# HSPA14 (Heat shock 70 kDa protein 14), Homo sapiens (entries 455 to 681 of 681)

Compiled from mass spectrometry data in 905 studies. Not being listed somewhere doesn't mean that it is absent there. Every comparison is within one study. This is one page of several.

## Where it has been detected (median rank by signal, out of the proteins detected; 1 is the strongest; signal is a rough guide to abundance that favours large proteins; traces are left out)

• Hs 578T cells; rank 2900 of 5600 (2 studies, 2100 to 3700)
• UPMM3 cells; rank 2200 of 3200 (1 study)
• bronchial epithelial cells (Homo sapiens with Severe acute respiratory syndrome coronavirus 2); rank 2900 of 5400 (1 study)
• melanoma; rank 3300 of 7300 (3 studies, 2900 to 3900)
• LPS141 cells; rank 3200 of 6600 (1 study)
• cardiac fibroblasts; rank 2500 of 3900 (1 study)
• granulosa cells; rank 2800 of 5200 (2 studies, 2800 to 2900)
• SK-N-SH cells (Homo sapiens with West Nile virus); rank 2200 of 3200 (1 study)
• sperm; rank 2800 of 5000 (4 studies, 1300 to 2900)
• medulloblastoma; rank 3500 of 7700 (2 studies, 3200 to 3800)
• HFF-1 cells; rank 3400 of 7200 (2 studies, 3200 to 3500)
• iPSC-derived astrocytes; rank 3300 of 6900 (3 studies, 3200 to 3300)
• BT40 cells; rank 2700 of 4600 (1 study)
• memory T cells; rank 3000 of 5500 (1 study)
• fibroblasts (Homo sapiens with Human betaherpesvirus 5); rank 3300 of 6900 (1 study)
• DKFZ-BT40 cells; rank 3000 of 5600 (1 study)
• iPSC-derived cardioids; rank 2700 of 4600 (1 study)
• JHOC-5 cells; rank 3300 of 6900 (2 studies, 2900 to 3700)
• iPSC-derived myoblasts; rank 3000 of 5700 (1 study)
• rectal cancer; rank 2500 of 4000 (1 study)
• skin tumor; rank 3200 of 6500 (1 study)
• dental pulp stem cells; rank 2700 of 4400 (1 study)
• induced neurons; rank 3400 of 7000 (4 studies, 1900 to 4300)
• vertebra; rank 3100 of 5700 (1 study)
• PeTa cells; rank 2500 of 3700 (1 study)
• breast; rank 3300 of 6600 (2 studies, 2500 to 4100)
• bronchial epithelial cells (Homo sapiens with Severe acute respiratory syndrome-related coronavirus); rank 3000 of 5400 (1 study)
• blood outgrowth endothelial cells; rank 3700 of 8300 (1 study)
• cardiac endothelial cells; rank 3800 of 8400 (1 study)
• SK-MEL-2 cells; rank 3400 of 6600 (1 study)
• enteroids; rank 3300 of 6300 (1 study)
• medulloblastoma tumor; rank 3800 of 8300 (1 study)
• ERα-CALUX cells; rank 2900 of 4700 (1 study)
• dermal lymphatic endothelial cells; rank 2900 of 4600 (1 study)
• nasal epithelium ALI culture; rank 2800 of 4300 (1 study)
• nasal epithelium ALI culture (Homo sapiens with Severe acute respiratory syndrome coronavirus 2); rank 2800 of 4300 (1 study)
• kidney; rank 2900 of 4500 (1 study)
• skeletal muscle; rank 3000 of 4900 (2 studies)
• aortic smooth muscle cells; rank 3100 of 5300 (1 study)
• HFFF2 cells; rank 3500 of 6700 (1 study)
• brain; rank 3400 of 6300 (1 study)
• HMC3 cells; rank 3900 of 8100 (2 studies, 3400 to 4300)
• VL-17A cells; rank 3400 of 6100 (1 study)
• ARPE-19 cells; rank 3900 of 8300 (1 study)
• vertebra bone marrow; rank 3200 of 5400 (1 study)
• peripheral blood leukemia cells; rank 3200 of 5600 (3 studies)
• liver; rank 3600 of 7000 (3 studies, 3400 to 4000)
• synovial membrane; rank 3600 of 7000 (1 study)
• bone marrow plasma cells; rank 3100 of 4900 (2 studies, 2700 to 3400)
• liver sinusoidal endothelial cells; rank 3600 of 6800 (1 study)
• dentate gyrus; rank 3100 of 4900 (1 study)
• acute myeloid leukemia cells; rank 2900 of 4300 (1 study)
• colon mucosa; rank 3100 of 4900 (1 study)
• iPSC-derived microglia; rank 3600 of 6700 (2 studies)
• DKFZ-BT66 cells; rank 3400 of 5700 (1 study)
• bronchoalveolar lavage fluid; rank 3000 of 4600 (1 study)
• cultured adipocytes; rank 3500 of 6000 (1 study)
• monocyte-derived macrophages; rank 3400 of 5800 (4 studies, 2900 to 3700)
• KGN cells; rank 3000 of 4600 (2 studies, 2700 to 3400)
• intestinal epithelial cell monolayers; rank 3400 of 5500 (1 study)
• jejunal mucosa; rank 3600 of 6400 (1 study)
• peripheral blood AML blasts; rank 3400 of 5500 (1 study)
• valve interstitial cells; rank 4000 of 7600 (1 study)
• liver spheroids; rank 3500 of 5900 (1 study)
• colon; rank 3200 of 4800 (3 studies, 2200 to 3700)
• jejunal enteroids; rank 3800 of 6700 (1 study)
• synovial fibroblasts; rank 3600 of 6000 (1 study)
• iPSC-derived midbrain dopaminergic neurons; rank 3800 of 6800 (2 studies, 3600 to 4100)
• iPSC-derived macrophages; rank 4000 of 7200 (2 studies, 2800 to 5300)
• intestinal organoid monolayers (Homo sapiens with microbial community); rank 3800 of 6300 (1 study)
• bone marrow mesenchymal stromal cells; rank 3700 of 5800 (1 study)
• differentiated neural progenitor cells; rank 3700 of 5900 (1 study)
• H4 cells; rank 3400 of 5100 (1 study)
• blood neutrophils; rank 3500 of 5000 (1 study)
• double-positive cells; rank 3700 of 5800 (1 study)
• astrocytes (Homo sapiens with Severe acute respiratory syndrome coronavirus 2); rank 3700 of 5600 (1 study)
• iPSC-derived midbrain progenitor cells; rank 4100 of 6700 (1 study)
• jejunal enterocytes; rank 3900 of 6200 (1 study)
• PEO1 cells; rank 4000 of 6300 (1 study)
• anterior lens capsule; rank 3800 of 5500 (1 study)
• astrocytes (Homo sapiens with Human immunodeficiency virus 1 with Severe acute respiratory syndrome coronavirus 2); rank 3900 of 5600 (1 study)
• pancreatic tumor; rank 4700 of 8200 (2 studies, 4200 to 5200)
• iPSC-derived retinal pigment epithelium; rank 4500 of 7600 (1 study)
• neurons; rank 4000 of 5800 (1 study)
• prefrontal cortex; rank 5300 of 8500 (1 study)
• retinal pigment epithelium; rank 4900 of 7100 (1 study)

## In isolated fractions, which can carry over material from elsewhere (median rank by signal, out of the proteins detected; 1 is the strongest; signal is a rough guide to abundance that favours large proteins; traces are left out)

• HEK293F cells, sucrose cushion pellet; rank 310 of 2000 (1 study)
• K562 cells, NP-40-soluble fraction; rank 650 of 5400 (1 study)
• HEK293 cells, Sarkosyl-soluble fraction; rank 820 of 3300 (1 study)
• fibroblasts, organelles (Homo sapiens with Murine respirovirus); rank 1300 of 6700 (1 study)
• HEK293 cells, cytosol; rank 960 of 3500 (1 study)
• fibroblasts, organelles; rank 1400 of 6700 (1 study)
• Huh7 cells, cytoplasm; rank 1300 of 5700 (1 study)
• IMR-90 cells, insoluble fraction; rank 1600 of 7300 (1 study)
• HEK293 cells, soluble fraction; rank 1200 of 4300 (1 study)
• Jurkat cells, extracellular vesicles; rank 1300 of 4600 (1 study)
• naive pluripotent stem cells, chromatin; rank 1500 of 5600 (1 study)
• fibroblasts, cytosol; rank 1600 of 6100 (1 study)
• fibroblasts, cytosol (Homo sapiens with Murine respirovirus); rank 1600 of 5900 (1 study)
• BLaER1 cells, chromatin; rank 1400 of 4800 (1 study)

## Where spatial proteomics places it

• cytosol, including cytoskeleton; HCC827 cells, MCF7 cells, NCI-H322 cells, U251 cells
• nucleus (UniProt gives cytoplasm and cytosol); U2OS cells, THP-1 cells

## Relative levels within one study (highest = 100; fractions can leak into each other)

• HCC2157 cells 100, HCC1599 cells 83, BT-549 cells 66, SUM185PE cells 64, down to MDA-MB-453 cells 48
• induced pluripotent stem cells 100, embryoid bodies 82, foreskin fibroblasts 52
• RS4;11 cells 100, HEL92.1.7 cells 99, UT-7 cells 99, Kasumi-1 cells 96, down to PLB-985 cells 44
• COR-L24 cells 100, SU.86.86 cells 34, KYSE-270 cells 31, TT cells 30
• 2102Ep cells 100, embryonic stem cells 89, foreskin fibroblasts 40
• HEK293T cells 100, HCT116 cells 82, U2OS cells 75, RPE1 cells 56
• PLC/PRF/5 cells 100, HuH-1 cells 94, PH5CH hepatocytes 64, SNU-387 cells 62, down to HLE cells 28
• K562 cells 100, NCI-H2030 cells 82, A431 cells 80, BLM cells 74, down to LPS141 cells 38
• AsPC-1 cells 100, MIA PaCa-2 cells 78, SW1990 cells 57, PANC-1 cells 54, down to HPAC cells 45
• K562 cells 100, RKO cells 50, HEK293 cells 40, A549 cells 32, down to HepG2 cells 9
• PLC/PRF/5 cells 100, HuH-1 cells 94, PH5CH cells 64, SNU-387 cells 62, down to HLE cells 28
• OVSAHO cells 100, ES-2 cells 88, A2780 cells 85, CaOV3 cells 73, down to JHOC-5 cells 36
• K562 cells 100, MOLM-16 cells 61, NOMO-1 cells 35
• fractions of HEK293T cells: whole 100, microsomes 60, SEC61b-positive ER membrane vesicles 41
• fractions of MDA-MB-231 cells: blebbisomes 100, small extracellular vesicles 88, motile vesicles 80, large extracellular vesicles 40

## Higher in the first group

• EBV infection (2 days) vs uninfected, in primary B cells isolated from human peripheral blood and cultured: 1.5× (n=3)
• EBV infection (4 days) vs uninfected, in primary B cells isolated from human peripheral blood and cultured: 2.3× (n=3)
• EBV infection (7 days) vs uninfected, in primary B cells isolated from human peripheral blood and cultured: 2.1× (n=3)
• EBV infection (14 days) vs uninfected, in primary B cells isolated from human peripheral blood and cultured: 1.9× (n=3)
• EBV infection (28 days) vs uninfected, in primary B cells isolated from human peripheral blood and cultured: 1.7× (n=3)
• BT-549 triple-negative breast cancer cells vs non-tumorigenic MCF-10A cells, in human BT-549 breast cancer cells vs human MCF-10A breast epithelial cells: 1.9× (n=9)
• SARS-CoV-2 infection (24 h) vs mock, in human Calu-3 cells: 1.3× (n=3)
• 48 h after BCR stimulation vs before stimulation, in primary chronic lymphocytic leukemia B cells from peripheral blood of patients, cultured ex vivo: 1.5× (n=6)
• 96 h after BCR stimulation vs before stimulation, in primary chronic lymphocytic leukemia B cells from peripheral blood of patients, cultured ex vivo: 1.9× (n=6)
• colorectal cancer tumor vs adjacent normal tissue, in colon tissue from colorectal cancer patients: 2× (n=45)
• heat shock vs control, in crude chromatin fraction of human HEK293 cells: 1.8× (n=3)
• iPSC 201B7 vs parental dermal fibroblasts, in human induced pluripotent stem cells 201B7 vs human dermal fibroblasts HDF1388 in culture: 1.7× (n=3)
• JC polyomavirus infection (day 28) vs mock infection, in small extracellular vesicles from the supernatant of human iPSC-derived astrocytes: 1.8× (n=4)
• day 60 vs day 5 of maturation, wild type, in human iPSC-derived cardiomyocytes: 10× (n=3)
• day 60 vs day 5 of maturation, cTnC D65A mutant, in human iPSC-derived cardiomyocytes: 9.3× (n=3)
• chronic BRAF-inhibitor resistant vs parental, both DMSO-treated, in human K029A melanoma cells: 1.4× (n=3)
• hepatocellular carcinoma tumor vs adjacent non-tumor tissue, in liver tissue from patients with hepatocellular carcinoma: 3.8× (n=124)
• hepatocellular carcinoma tumor vs matched adjacent non-tumor tissue, in liver tissue of hepatocellular carcinoma patients: 2.1× (n=8)
• lymphocyte-rich hepatocellular carcinoma vs adjacent normal tissue, in formalin-fixed paraffin-embedded liver tissue from patients with hepatocellular carcinoma: 2× (n=13)
• lung tumor vs normal tumor-adjacent tissue, in lung tissue of non-small cell lung cancer patients: 1.8× (n=25)
• squamous cell carcinoma vs adenocarcinoma, in primary non-small cell lung tumours from patients: 1.6× (n=24)
• IGF1 supplementation vs none, day 10 of differentiation, in primary human myotubes differentiated in culture from skeletal muscle myoblasts in serum-free medium: 1.7× (n=4)
• signet ring carcinoma cells vs non-cancerous epithelial cells, in laser-microdissected cells from formalin-fixed prostate tissue of a patient with signet ring cell carcinoma: 1.9× (n=3)
• STAU1 knockdown vs control, in human RD embryonal rhabdomyosarcoma cells: 5.2× (n=3)
• 48 h after enzymatic dissociation vs undissociated monolayer, in human induced pluripotent stem cell-derived retinal pigment epithelium monolayers: 1.6× (n=3)
• chronic vs acute stimulation at day 8, in in vitro stimulated primary human T cells: 1.7× (n=3)
• Sertoli cell only syndrome vs obstructive azoospermia with normal spermatogenesis, in formalin-fixed paraffin-embedded testis biopsies from men with azoospermia: 1.7× (n=9)
• H2O2 (60 min) vs untreated, in chromatin fraction of human U2OS cells: 1.8× (n=4)

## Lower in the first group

• 6 Gy irradiation (48 h) vs untreated, in PBRM1 knockout cells, in human 1BR3-hTERT immortalized fibroblasts: 1.3× (n=2)
• ischemia vs 20% oxygen, in cultured human bone marrow mesenchymal stem cells: 7.7× (n=3)
• day 25 vs day 0 of differentiation, in human cerebral organoids derived from stem cells: 1.5× (n=4)
• day 43 vs day 0 of differentiation, in human cerebral organoids derived from stem cells: 1.5× (n=4)
• day 70 vs day 0 of differentiation, in human cerebral organoids derived from stem cells: 1.6× (n=4)
• day 120 vs day 0 of differentiation, in human cerebral organoids derived from stem cells: 1.6× (n=4)
• cortical organoids (IDMA medium) vs undifferentiated iPSCs, in 10-week cortical organoids differentiated from human induced pluripotent stem cells vs human induced pluripotent stem cells (UCLiOO017-A-1 line): 2.5× (n=3)
• cortical organoids (BrainPhys medium) vs undifferentiated iPSCs, in 10-week cortical organoids differentiated from human induced pluripotent stem cells vs human induced pluripotent stem cells (UCLiOO017-A-1 line): 2.3× (n=3)
• STM METTL3 inhibitor vs DMSO, in cultured human cells: 1.3× (n=4)
• embryoid body differentiation vs undifferentiated stem cells, in embryoid bodies differentiated from human H9 embryonic stem cells vs human H9 embryonic stem cells: 1.3× (n=3)
• 5 µM FRB44 vs untreated, in patient-derived GNS166 glioma stem cells cultured as adherent neural stem cell cultures: 1.7× (n=4)
• CSC-enriched spheroids in serum-free 3D culture vs adherent parental cells in serum-containing medium, in human HCT116 colorectal cancer cells: quantified only in parental adherent (n=3)
• chronic heat stress 39 °C for 4 days vs 37 °C, wild type, in human HEK293T cells: 1.7× (n=3)
• cPDS vs untreated, in human HEK293T cells: 1.5× (n=5)
• PHD2 and GSTP1 double knockout vs control, in human HT29 colorectal cancer cells: 1.6× (n=3)
• induced hepatocytes vs iPSCs, both control, in induced hepatocytes differentiated from human iPSCs in culture vs human induced pluripotent stem cells: 2.1× (n=5)
• Ngn2-induced neurons (18 days) vs hiPSCs, in human hiPSC-derived Ngn2-induced neurons vs human hiPSCs: 3× (n=2)
• day 4 vs day 0 of neuronal differentiation, in H9 human embryonic stem cells differentiating into induced neurons by NGN2 induction: 1.5× (n=2)
• day 6 vs day 0 of neuronal differentiation, in H9 human embryonic stem cells differentiating into induced neurons by NGN2 induction: 1.6× (n=2)
• day 8 vs day 0 of neuronal differentiation, in H9 human embryonic stem cells differentiating into induced neurons by NGN2 induction: 2.5× (n=2)
• day 10 vs day 0 of neuronal differentiation, in H9 human embryonic stem cells differentiating into induced neurons by NGN2 induction: 2.6× (n=2)
• day 12 vs day 0 of neuronal differentiation, in H9 human embryonic stem cells differentiating into induced neurons by NGN2 induction: 2.2× (n=2)
• 9 days of differentiation vs undifferentiated iPSCs, in human iPSC-derived NGN2-induced glial-free excitatory neurons (igNeurons) differentiated from iPSCs: 4.2× (n=3)
• day 40 neurons vs undifferentiated iPSCs, in human iPSC-derived NGN2-induced glial-free excitatory neurons (igNeurons) differentiated from iPSCs: 5.3× (n=3)
• day 7 of neuronal induction vs undifferentiated iPSCs, in human iPSC-derived cells carrying doxycycline-inducible NGN2, cultured feeder-free: 1.7× (n=3)
• iPSC-derived endothelial cells (day 21) vs undifferentiated iPSCs, in human iPSC-derived endothelial cells vs human induced pluripotent stem cells: 2.4× (n=3)
• day 17 of differentiation vs day 0, in human induced pluripotent stem cells differentiated into keratinocytes in culture: 2.1× (n=5)
• day 7 of neuronal differentiation vs undifferentiated iPSCs, in human KOLF2.1J iPSCs differentiated into neurons in culture: 3.3× (n=5)
• day 10 of neuronal differentiation vs undifferentiated iPSCs, in human KOLF2.1J iPSCs differentiated into neurons in culture: 4× (n=5)
• day 14 of neuronal differentiation vs undifferentiated iPSCs, in human KOLF2.1J iPSCs differentiated into neurons in culture: 4.1× (n=5)
• day 21 of neuronal differentiation vs undifferentiated iPSCs, in human KOLF2.1J iPSCs differentiated into neurons in culture: 4.3× (n=5)
• day 28 of neuronal differentiation vs undifferentiated iPSCs, in human KOLF2.1J iPSCs differentiated into neurons in culture: 5.2× (n=5)
• day 5 vs day 0 of doxycycline-induced NGN3 differentiation, in human NGN3-inducible iPSC-derived neurons (NGN3m line) differentiated in culture: 1.9× (n=3)
• day 5 vs day 3 of doxycycline-induced NGN3 differentiation, in human NGN3-inducible iPSC-derived neurons (NGN3m line) differentiated in culture: 1.7× (n=3)
• day 7 of differentiation vs day 0 iPSCs, in human Ff-I01 iPSCs differentiated into hepatocyte-like cells in 2D culture: 1.3× (n=3)
• day 11 of differentiation vs day 0 iPSCs, in human Ff-I01 iPSCs differentiated into hepatocyte-like cells in 2D culture: 1.6× (n=3)
• day 13 of differentiation vs day 0 iPSCs, in human Ff-I01 iPSCs differentiated into hepatocyte-like cells in 2D culture: 2.1× (n=3)
• day 17 of differentiation vs day 0 iPSCs, in human Ff-I01 iPSCs differentiated into hepatocyte-like cells in 2D culture: 3.5× (n=2)
• day 21 of differentiation vs day 0 iPSCs, in human Ff-I01 iPSCs differentiated into hepatocyte-like cells in 2D culture: 3.4× (n=3)
• HOTAIRM1 shRNA knockdown vs non-target shRNA, in human LN-229 glioblastoma cells stably expressing shRNA: 2.2× (n=4)
• day 15 of differentiation vs day 0, wild type, in human LUHMES cells differentiated towards neurons in culture: 2.9× (n=3)
• palbociclib (7 days) vs DMSO, in serum-containing medium, in human MDA-MB-231 breast cancer cells: 1.7× (n=2)
• palbociclib (7 days) vs DMSO, serum-free medium for the last 24 h, in human MDA-MB-231 breast cancer cells: 1.5× (n=3)
• palbociclib (7 days) vs DMSO, in serum-free culture medium of human MDA-MB-231 breast cancer cells: 1.4× (n=3)
• 5 uM brequinar (24 h) vs DMSO, in human PaTu-8902 pancreatic cancer cells: 1.3× (n=3)
• 500 nM brequinar (7 days) vs DMSO, in human PaTu-8902 pancreatic cancer cells: 1.8× (n=3)
• 5 uM brequinar (7 days) vs DMSO, in human PaTu-8902 pancreatic cancer cells: 1.4× (n=3)
• day 8 vs day 0 of neuronal induction, 2D culture, in human ReNcell neural stem cells differentiated into neurons: 1.6× (n=2)
• retinoic acid then retinoic acid plus TPA in 10% FBS for 6 days vs undifferentiated, in human SH-SY5Y neuroblastoma cells: 1.7× (n=3)
• oxaliplatin vs untreated, both with OGT knockdown, in human SW620 colorectal cancer cells: 5.4× (n=3)
• PMA-differentiated M0 macrophages vs undifferentiated THP-1 monocytes, in PMA-differentiated human THP-1 macrophages vs human THP-1 cells: 1.9× (n=3)

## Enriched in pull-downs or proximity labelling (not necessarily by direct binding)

• IQGAP3 promoter region 1 DNA pull-down vs control pull-down, in biotinylated DNA pull-downs from nuclear extracts of human glioblastoma stem cells: 14× (n=2)
• IQGAP3 promoter region 2 DNA pull-down vs control pull-down, in biotinylated DNA pull-downs from nuclear extracts of human glioblastoma stem cells: 14× (n=2)
• AMP-Rlig1 pull-down vs bead control, unstressed cells, in pull-downs with recombinant AMP-Rlig1 from lysates of human HEK293 Rlig1-knockout cells vs pull-downs with beads alone from lysates of human HEK293 Rlig1-knockout cells: 9.3× (n=3)
• K57A-Rlig1 pull-down vs bead control, unstressed cells, in pull-downs with recombinant K57A-Rlig1 from lysates of human HEK293 Rlig1-knockout cells vs pull-downs with beads alone from lysates of human HEK293 Rlig1-knockout cells: 3.8× (n=3)
• Flag-p62 pull-down vs empty vector pull-down, in anti-Flag pull-downs from human HEK293T cells: 20× (n=3)
• StcE E447D pull-down vs unenriched lysate, in StcE E447D mucin pull-downs from human SK-BR-3 breast cancer cell lysate vs human SK-BR-3 breast cancer cell lysate: 11× (n=3)
• poly(I:C) vs poly(C), in nucleic acid affinity pull-downs from lysates of human THP-1 cells: quantified only in poly(I:C) (n=4)

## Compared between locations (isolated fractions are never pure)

• embryonal carcinoma cells vs foreskin fibroblasts, in Homo sapiens: 2.7× higher (n=3)
• immune-enriched vs tumor-enriched cellular neighborhood, in archival FFPE triple-negative breast cancer tissue, laser-microdissected cellular neighborhoods: 1.7× lower (n=4)
• cancer-associated fibroblasts vs cancer cell lines, in Homo sapiens: 2.1× lower (n=3)
• nucleus vs cytosol, resting cells, in Homo sapiens CD4+ T cells: 4.7× lower (n=3)
• membrane/organelle fraction vs cytosol, resting cells, in Homo sapiens CD4+ T cells: 3.3× lower (n=3)
• embryonic stem cells vs foreskin fibroblasts, in Homo sapiens: 2.3× higher (n=3)
• fibroblasts vs iPSCs, in Homo sapiens: 1.9× lower (n=3)
• foreskin fibroblasts vs H9 embryonic stem cells, in Homo sapiens: 1.5× lower (n=3)
• foreskin fibroblasts vs HS980 embryonic stem cells, in Homo sapiens: 1.6× lower (n=3)
• nuclear vs cytoplasmic fraction, mock-infected, in Homo sapiens foreskin fibroblasts: 3.7× lower (n=3)
• HCT116 vs HCT15 cells, both with BSA vehicle, in Homo sapiens: 1.6× lower (n=6)
• nuclear fraction vs cytoplasmic fraction, in Homo sapiens HEK293F cells: 4.1× lower (n=4)
• microsomes vs cell lysate, in human HEK293T cells expressing cleavable epitope-tagged REEP5: 1.5× lower (n=3)
• microsomes vs cell lysate, in human HEK293T cells expressing cleavable epitope-tagged SEC61b: 1.7× lower (n=3)
• HepG2 cells vs PH5CH hepatocytes, in Homo sapiens: 1.7× lower (n=3)
• HLE cells vs PH5CH hepatocytes, in Homo sapiens: 2.2× lower (n=3)
• HUVECs vs iPSCs, in Homo sapiens: 1.8× lower (n=3)
• KURAMOCHI vs OVSAHO cells, in Homo sapiens: 1.8× lower (n=6)
• liver sinusoidal endothelial cells vs hepatocytes, in Homo sapiens: 5.7× higher (n=3)
• PC3 vs 22RV1 cells, both vehicle controls in full medium, in Homo sapiens: 4× higher (n=2)
• SCC-25 cells vs HSC-6 cells, in Homo sapiens: 1.6× lower (n=3)

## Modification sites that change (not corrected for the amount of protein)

• S76 phosphorylation (Q0VDF9): DYRK1A(WT)-SFB overexpression vs parental, in human RPE-1 retinal pigment epithelial cells: 1.5× lower (n=4)
• T420 phosphorylation (Q0VDF9): 10% serum (10 min) vs untreated, in human cardiac myocytes (HCM) in culture: 22× lower (n=4)
• T420 phosphorylation (Q0VDF9): 10% serum (10 min) vs untreated, in human HaCaT cells: 2.9× lower (n=4)